== Oryza sativa mdr8 (MDR-like ABC transporter) ==

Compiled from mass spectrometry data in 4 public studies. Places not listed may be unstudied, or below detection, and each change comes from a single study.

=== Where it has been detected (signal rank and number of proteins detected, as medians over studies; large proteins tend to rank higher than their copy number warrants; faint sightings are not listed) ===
- cultured cells | no. 650 of 1900 (1 study)
- leaf | no. 3400 of 7700 (2 studies, 2600 to 4300)

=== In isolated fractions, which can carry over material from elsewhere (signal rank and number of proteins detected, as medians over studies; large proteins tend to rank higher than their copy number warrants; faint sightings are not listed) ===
- etiolated seedling, plasma membrane | no. 54 of 1500 (1 study)
- leaf, plasma membrane | no. 310 of 2000 (1 study)

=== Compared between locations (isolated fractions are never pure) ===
- seed vs leaf [Oryza sativa]: 3.4× lower (n=3)